**Escherichia coli pspC (Phage shock protein C)**

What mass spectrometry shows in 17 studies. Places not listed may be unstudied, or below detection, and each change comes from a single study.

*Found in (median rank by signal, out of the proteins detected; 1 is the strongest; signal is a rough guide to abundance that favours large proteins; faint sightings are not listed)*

- cultured cells	#1100 of 2000 (11 studies, middle half 820 to 1400)
- biofilm	#1500 of 2400 (1 study)
- cultured cells (Escherichia coli with Escherichia virus T7)	#1600 of 2700 (1 study)

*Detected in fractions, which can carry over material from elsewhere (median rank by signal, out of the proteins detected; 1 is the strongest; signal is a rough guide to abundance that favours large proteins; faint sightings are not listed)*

- cultured cells, insoluble fraction	#480 of 2200 (1 study)

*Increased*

- editing-deficient IleRS vs wild-type IleRS, both with clpB deletion and valine added — Escherichia coli K-12 cells — 1.9x (n=4)
- editing-deficient IleRS vs wild-type IleRS, both with clpB deletion and norvaline added — Escherichia coli K-12 cells — 1.7x (n=4)
- periplasmic hGH production (DsbA signal peptide) vs empty vector — Escherichia coli W3110 Δrha cells carrying a rhamnose-inducible expression vector, grown in LB — quantified only in DsbA-hGH (n=3)
- periplasmic hGH production (Hbp signal peptide) vs empty vector — Escherichia coli W3110 Δrha cells carrying a rhamnose-inducible expression vector, grown in LB — quantified only in Hbp-hGH (n=3)
- periplasmic hGH production (OmpA signal peptide) vs empty vector — Escherichia coli W3110 Δrha cells carrying a rhamnose-inducible expression vector, grown in LB — quantified only in OmpA-hGH (n=3)
- hfq deletion vs wild type — Escherichia coli K-12 MG1655 cells grown in Gutnick minimal medium and nitrogen-starved for 24 h — 2.2x (n=3)
- nitroxoline-resistant mutant M7 vs wild type — Escherichia coli ATCC 25922 grown to early stationary phase in Mueller-Hinton broth — 2.3x (n=4)
- nitroxoline-resistant mutant M10 vs wild type — Escherichia coli ATCC 25922 grown to early stationary phase in Mueller-Hinton broth — 3.6x (n=4)
- cystobactamid-resistant mutant vs wild type — Escherichia coli clinical isolate 1 cultured to early stationary phase — 2.1x (n=4)

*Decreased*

- corramycin (0.125x MIC) vs DMSO — Escherichia coli ATCC 25922 cells grown in LB to early stationary phase — 1.5x (n=4)
- evolved clones after 18 rounds of adaptive evolution vs starting unevolved strain — engineered fermentation-deficient Escherichia coli CM15 strain expressing the rBOX fatty-alcohol pathway, grown on glucose in M9 medium — 5.1x (n=3)